Protein content of untreated immortalized mouse bone-marrow-derived macrophages (rows 1–232 of 4410)

Bone-marrow progenitors from wild-type mice were differentiated into macrophages with M-CSF and immortalized with J2 retrovirus supernatant, yielding a growth-factor-independent macrophage line. These cells were kept in standard serum-containing medium without any microbial stimulus. They serve as the resting baseline for experiments with bacterial lipid A variants and a TLR2 agonist.

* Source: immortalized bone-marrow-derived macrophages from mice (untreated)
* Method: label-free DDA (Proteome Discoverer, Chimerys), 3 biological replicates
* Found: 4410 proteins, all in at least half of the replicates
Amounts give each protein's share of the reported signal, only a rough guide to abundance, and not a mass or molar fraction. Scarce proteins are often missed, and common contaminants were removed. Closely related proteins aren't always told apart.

Pkm (Pyruvate kinase PKM): 36000 ppm; Eno1 (Alpha-enolase): 26000 ppm; Gapdh (Glyceraldehyde-3-phosphate dehydrogenase): 19000 ppm; Hspa8 (Heat shock cognate 71 kDa protein): 14000 ppm; Prdx1 (Peroxiredoxin-1): 13000 ppm; Eef1a1 (Elongation factor 1-alpha 1): 13000 ppm; Aldoa (Fructose-bisphosphate aldolase A): 12000 ppm; Vim (Vimentin): 12000 ppm; Pgk1 (Phosphoglycerate kinase 1): 12000 ppm; Ppia (Peptidyl-prolyl cis-trans isomerase A): 11000 ppm; Lcp1 (Plastin-2): 11000 ppm; Ldha (L-lactate dehydrogenase A chain): 10000 ppm; Hspa5 (Endoplasmic reticulum chaperone BiP): 9900 ppm; Tuba1c (Tubulin alpha-1C chain): 8900 ppm; Nme1 (Nucleoside diphosphate kinase A): 8100 ppm; Ncl (Nucleolin): 7500 ppm; Eef2 (Elongation factor 2): 7500 ppm; Hsp90b1 (Endoplasmin): 7100 ppm; Pdia3 (Protein disulfide-isomerase A3): 6600 ppm; Lmna (Prelamin-A/C): 5500 ppm; Tkt (Transketolase): 5300 ppm; Cltc (Clathrin heavy chain 1): 5200 ppm; Pgam1 (Phosphoglycerate mutase 1): 4700 ppm; Hsp90aa1 (Heat shock protein HSP 90-alpha): 4600 ppm; Tln1 (Talin-1): 4500 ppm; Anxa5 (Annexin A5): 4300 ppm; Tpi1 (Triosephosphate isomerase): 4200 ppm; Plec (Plectin): 4200 ppm; Gpi (Glucose-6-phosphate isomerase): 4100 ppm.
Cfl1 (Cofilin-1): 4100 ppm; Hnrnpa2b1 (Heterogeneous nuclear ribonucleoproteins A2/B1): 4100 ppm; Myh9 (Myosin-9): 4000 ppm; P4hb (Protein disulfide-isomerase): 3900 ppm; Tubb2a (Tubulin beta-2A chain): 3800 ppm; Cap1 (Adenylyl cyclase-associated protein 1): 3800 ppm; Hspd1 (60 kDa heat shock protein, mitochondrial): 3600 ppm; Anxa2 (Annexin A2): 3600 ppm; Calr (Calreticulin): 3500 ppm; Pfn1 (Profilin-1): 3400 ppm; Rpl4 (Large ribosomal subunit protein uL4): 3300 ppm; Lgals3 (Galectin-3): 3300 ppm; Hnrnpk (Heterogeneous nuclear ribonucleoprotein K): 3200 ppm; Eif4a1 (Eukaryotic initiation factor 4A-I): 3100 ppm; Tmsb4x (Thymosin beta-4): 3000 ppm; Coro1a (Coronin-1A): 3000 ppm; Hnrnpa3 (Heterogeneous nuclear ribonucleoprotein A3): 3000 ppm; Rplp2 (Large ribosomal subunit protein P2): 2900 ppm; Msn (Moesin): 2900 ppm; Pgd (6-phosphogluconate dehydrogenase, decarboxylating): 2800 ppm; Mov10 (Putative helicase MOV-10): 2800 ppm; Rps8 (Small ribosomal subunit protein eS8): 2800 ppm; Ywhae (14-3-3 protein epsilon): 2800 ppm; Lgals1 (Galectin-1): 2700 ppm; Rps3 (Small ribosomal subunit protein uS3): 2700 ppm; Atp5f1b (ATP synthase F(1) complex catalytic subunit beta, mitochondrial): 2700 ppm; Gsn (Gelsolin): 2600 ppm; Dync1h1 (Cytoplasmic dynein 1 heavy chain 1): 2600 ppm; Npm1 (Nucleophosmin): 2600 ppm.
Rack1 (Small ribosomal subunit protein RACK1): 2500 ppm; Rps9 (Small ribosomal subunit protein uS4): 2500 ppm; Ranbp2 (E3 SUMO-protein ligase RanBP2): 2500 ppm; Atp5f1a (ATP synthase F(1) complex subunit alpha, mitochondrial): 2500 ppm; Cstb (Cystatin-B): 2400 ppm; Eif5a (Eukaryotic translation initiation factor 5A-1): 2400 ppm; Tagln2 (Transgelin-2): 2400 ppm; Cct8 (T-complex protein 1 subunit theta): 2300 ppm; Fasn (Fatty acid synthase): 2300 ppm; Pa2g4 (Proliferation-associated protein 2G4): 2200 ppm; Rps3a (Small ribosomal subunit protein eS1): 2200 ppm; Ctsb (Cathepsin B): 2200 ppm; Cct6a (T-complex protein 1 subunit zeta): 2200 ppm; Calm2 (Calmodulin-2): 2200 ppm; Gdi2 (Rab GDP dissociation inhibitor beta): 2100 ppm; Phgdh (D-3-phosphoglycerate dehydrogenase): 2100 ppm; Pabpc1 (Polyadenylate-binding protein 1): 2100 ppm; Snx2 (Sorting nexin-2): 2000 ppm; Flna (Filamin-A): 2000 ppm; Tpm3 (Tropomyosin alpha-3 chain): 1900 ppm; Rnf213 (E3 ubiquitin-protein ligase RNF213): 1900 ppm; Rpl3 (Large ribosomal subunit protein uL3): 1900 ppm; Hspa4 (Heat shock 70 kDa protein 4): 1900 ppm; Rpsa (Small ribosomal subunit protein uS2): 1900 ppm; Actr3 (Actin-related protein 3): 1900 ppm; Rpl12 (Large ribosomal subunit protein uL11): 1800 ppm; Cct2 (T-complex protein 1 subunit beta): 1800 ppm; Rplp0 (Large ribosomal subunit protein uL10): 1800 ppm; Capg (Macrophage-capping protein): 1800 ppm.
Uba1 (Ubiquitin-like modifier-activating enzyme 1): 1800 ppm; Tcp1 (T-complex protein 1 subunit alpha): 1800 ppm; S100a4 (Protein S100-A4): 1800 ppm; Iqgap1 (Ras GTPase-activating-like protein IQGAP1): 1800 ppm; Cct5 (T-complex protein 1 subunit epsilon): 1800 ppm; Atic (Bifunctional purine biosynthesis protein ATIC): 1700 ppm; Rpl5 (Large ribosomal subunit protein uL18): 1700 ppm; H4c1 (Histone H4): 1700 ppm; Rpl13 (Large ribosomal subunit protein eL13): 1700 ppm; Mdh2 (Malate dehydrogenase, mitochondrial): 1700 ppm; Cct3 (T-complex protein 1 subunit gamma): 1700 ppm; Eef1g (Elongation factor 1-gamma): 1700 ppm; Cct4 (T-complex protein 1 subunit delta): 1600 ppm; Gtf2h4 (General transcription factor IIH subunit 4): 1600 ppm; Ran (GTP-binding nuclear protein Ran): 1600 ppm; Arhgdia (Rho GDP-dissociation inhibitor 1): 1600 ppm; Arpc2 (Actin-related protein 2/3 complex subunit 2): 1600 ppm; Anxa1 (Annexin A1): 1600 ppm; Hnrnpu (Heterogeneous nuclear ribonucleoprotein U): 1600 ppm; Hnrnpf (Heterogeneous nuclear ribonucleoprotein F): 1600 ppm; Dab2 (Disabled homolog 2): 1600 ppm; Pcbp1 (Poly(rC)-binding protein 1): 1600 ppm; Myl6 (Myosin light polypeptide 6): 1500 ppm; Ddx5 (Probable ATP-dependent RNA helicase DDX5): 1500 ppm; Actn4 (Alpha-actinin-4): 1500 ppm; Hspa9 (Stress-70 protein, mitochondrial): 1500 ppm; Ybx1 (Y-box-binding protein 1): 1500 ppm; Ckb (Creatine kinase B-type): 1500 ppm; G6pdx (Glucose-6-phosphate 1-dehydrogenase X): 1500 ppm.
Txn (Thioredoxin): 1500 ppm; Rpl7 (Large ribosomal subunit protein uL30): 1500 ppm; Rpl7a (Large ribosomal subunit protein eL8): 1500 ppm; Mdh1 (Malate dehydrogenase, cytoplasmic): 1400 ppm; Snd1 (Staphylococcal nuclease domain-containing protein 1): 1400 ppm; Cand1 (Cullin-associated NEDD8-dissociated protein 1): 1400 ppm; Cct7 (T-complex protein 1 subunit eta): 1400 ppm; Clic1 (Chloride intracellular channel protein 1): 1400 ppm; Rnh1 (Ribonuclease inhibitor): 1400 ppm; Pdcd6ip (Programmed cell death 6-interacting protein): 1400 ppm; Psat1 (Phosphoserine aminotransferase): 1400 ppm; Rps2 (Small ribosomal subunit protein uS5): 1400 ppm; Rpl18 (Large ribosomal subunit protein eL18): 1400 ppm; Pdia4 (Protein disulfide-isomerase A4): 1300 ppm; Rps27a (Ubiquitin-ribosomal protein eS31 fusion protein): 1300 ppm; Ddx39b (Spliceosome RNA helicase Ddx39b): 1300 ppm; Psme1 (Proteasome activator complex subunit 1): 1300 ppm; Ywhag (14-3-3 protein gamma): 1300 ppm; Rps19 (Small ribosomal subunit protein eS19): 1300 ppm; Akr1b1 (Aldo-keto reductase family 1 member B1): 1300 ppm; Rps12 (Small ribosomal subunit protein eS12): 1300 ppm; Aldh2 (Aldehyde dehydrogenase, mitochondrial): 1300 ppm; Prpf8 (Pre-mRNA-processing-splicing factor 8): 1300 ppm; Nme2 (Nucleoside diphosphate kinase B): 1300 ppm; Eif3a (Eukaryotic translation initiation factor 3 subunit A): 1200 ppm; Fabp5 (Fatty acid-binding protein 5): 1200 ppm; Ctsd (Cathepsin D): 1200 ppm; Rps6 (Small ribosomal subunit protein eS6): 1200 ppm; Hnrnpab (Heterogeneous nuclear ribonucleoprotein A/B): 1200 ppm.
Dbi (Acyl-CoA-binding protein): 1200 ppm; Stip1 (Stress-induced-phosphoprotein 1): 1200 ppm; Dpysl2 (Dihydropyrimidinase-related protein 2): 1200 ppm; Set (Protein SET): 1200 ppm; Rpl23a (Large ribosomal subunit protein uL23): 1200 ppm; Esd (S-formylglutathione hydrolase): 1200 ppm; Cad (Multifunctional protein CAD): 1200 ppm; Cotl1 (Coactosin-like protein): 1200 ppm; Rpl27 (Large ribosomal subunit protein eL27): 1200 ppm; Rps16 (Small ribosomal subunit protein uS9): 1100 ppm; Pdia6 (Protein disulfide-isomerase A6): 1100 ppm; Rpl6 (Large ribosomal subunit protein eL6): 1100 ppm; Park7 (Parkinson disease protein 7 homolog): 1100 ppm; Vars1 (Valine--tRNA ligase): 1100 ppm; Cndp2 (Cytosolic non-specific dipeptidase): 1100 ppm; Ywhab (14-3-3 protein beta/alpha): 1100 ppm; Shmt2 (Serine hydroxymethyltransferase, mitochondrial): 1100 ppm; Psap (Prosaposin): 1100 ppm; Got1 (Aspartate aminotransferase, cytoplasmic): 1100 ppm; Psmd11 (26S proteasome non-ATPase regulatory subunit 11): 1100 ppm; Rpl10a (Large ribosomal subunit protein uL1): 1100 ppm; Hyou1 (Hypoxia up-regulated protein 1): 1100 ppm; Dars1 (Aspartate--tRNA ligase, cytoplasmic): 1100 ppm; Eif4g1 (Eukaryotic translation initiation factor 4 gamma 1): 1100 ppm; Pcna (Proliferating cell nuclear antigen): 1100 ppm; Atp6v1a (V-type proton ATPase catalytic subunit A): 1100 ppm; Ppp2r1a (Serine/threonine-protein phosphatase 2A 65 kDa regulatory subunit A alpha isoform): 1100 ppm; Psmd2 (26S proteasome non-ATPase regulatory subunit 2): 1100 ppm; Taldo1 (Transaldolase): 1000 ppm.
Arhgdib (Rho GDP-dissociation inhibitor 2): 1000 ppm; Lrp1 (Prolow-density lipoprotein receptor-related protein 1): 1000 ppm; Rps28 (Small ribosomal subunit protein eS28): 1000 ppm; Ywhah (14-3-3 protein eta): 1000 ppm; Arpc1b (Actin-related protein 2/3 complex subunit 1B): 1000 ppm; Vps28 (Vacuolar protein sorting-associated protein 28 homolog): 990 ppm; Rps14 (Small ribosomal subunit protein uS11): 990 ppm; Ctsz (Cathepsin Z): 980 ppm; Impdh2 (Inosine-5'-monophosphate dehydrogenase 2): 980 ppm; Phb1 (Prohibitin 1): 970 ppm; Wdr1 (WD repeat-containing protein 1): 970 ppm; Pebp1 (Phosphatidylethanolamine-binding protein 1): 970 ppm; Hspe1 (10 kDa heat shock protein, mitochondrial): 970 ppm; Eif3c (Eukaryotic translation initiation factor 3 subunit C): 970 ppm; Rps4x (Small ribosomal subunit protein eS4): 960 ppm; Cat (Catalase): 960 ppm; Eif2s3x (Eukaryotic translation initiation factor 2 subunit 3, X-linked): 950 ppm; Rac1 (Ras-related C3 botulinum toxin substrate 1): 950 ppm; Ddx3x (ATP-dependent RNA helicase DDX3X): 940 ppm; Got2 (Aspartate aminotransferase, mitochondrial): 940 ppm; Sf3a1 (Splicing factor 3A subunit 1): 940 ppm; Gcn1 (Stalled ribosome sensor GCN1): 930 ppm; Sars1 (Serine--tRNA ligase, cytoplasmic): 920 ppm; Aldoc (Fructose-bisphosphate aldolase C): 920 ppm; Mybbp1a (Myb-binding protein 1A): 910 ppm; Hcls1 (Hematopoietic lineage cell-specific protein): 910 ppm; Hnrnpm (Heterogeneous nuclear ribonucleoprotein M): 900 ppm; Rps26 (Small ribosomal subunit protein eS26): 900 ppm; Psma7 (Proteasome subunit alpha type-7): 900 ppm.
Eprs1 (Bifunctional glutamate/proline--tRNA ligase): 900 ppm; Prdx6 (Peroxiredoxin-6): 890 ppm; Eef1d (Elongation factor 1-delta): 880 ppm; Rars1 (Arginine--tRNA ligase, cytoplasmic): 880 ppm; Pgm1 (Phosphoglucomutase-1): 880 ppm; Rps18 (Small ribosomal subunit protein uS13): 870 ppm; Actr2 (Actin-related protein 2): 870 ppm; Rpl17 (Large ribosomal subunit protein uL22): 860 ppm; Psmb7 (Proteasome subunit beta type-7): 860 ppm; Psma5 (Proteasome subunit alpha type-5): 850 ppm; Rpl27a (Large ribosomal subunit protein uL15): 850 ppm; Kpnb1 (Importin subunit beta-1): 840 ppm; Atp2a2 (Sarcoplasmic/endoplasmic reticulum calcium ATPase 2): 830 ppm; Rps13 (Small ribosomal subunit protein uS15): 830 ppm; Anxa6 (Annexin A6): 830 ppm; Lmnb1 (Lamin-B1): 820 ppm; Arf3 (ADP-ribosylation factor 3): 820 ppm; Snx5 (Sorting nexin-5): 810 ppm; Rps20 (Small ribosomal subunit protein uS10): 810 ppm; Fermt3 (Fermitin family homolog 3): 810 ppm; Eftud2 (116 kDa U5 small nuclear ribonucleoprotein component): 810 ppm; Pfkp (ATP-dependent 6-phosphofructokinase, platelet type): 810 ppm; Eif3b (Eukaryotic translation initiation factor 3 subunit B): 810 ppm; Rps7 (Small ribosomal subunit protein eS7): 800 ppm; Cdc37 (Hsp90 co-chaperone Cdc37): 800 ppm; Blvra (Biliverdin reductase A): 800 ppm; Rcc2 (Protein RCC2): 800 ppm; Eif2s1 (Eukaryotic translation initiation factor 2 subunit 1): 790 ppm; Capzb (F-actin-capping protein subunit beta): 780 ppm.

Glycolytic enzymes (pyruvate kinase, enolase, GAPDH, aldolase, phosphoglycerate kinase, lactate dehydrogenase) lead the list, as expected for rapidly growing immortalized cells. Leukocyte cytoskeletal proteins such as plastin-2 (Lcp1) and coronin-1A, together with galectin-3, fit a macrophage identity.